**GO2-q chimeric G-protein (A0A142CHG9) in Homo sapiens**

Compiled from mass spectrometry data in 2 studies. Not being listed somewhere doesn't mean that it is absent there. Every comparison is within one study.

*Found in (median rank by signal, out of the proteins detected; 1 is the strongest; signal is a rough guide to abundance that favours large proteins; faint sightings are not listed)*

- meninges | #55 of 2400 (1 study)
- breast | #720 of 7300 (1 study)

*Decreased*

- surgically resected breast tissue from patients with triple-negative breast cancer; triple-negative breast tumor vs matched adjacent non-tumor tissue: 2.6-fold (n=9)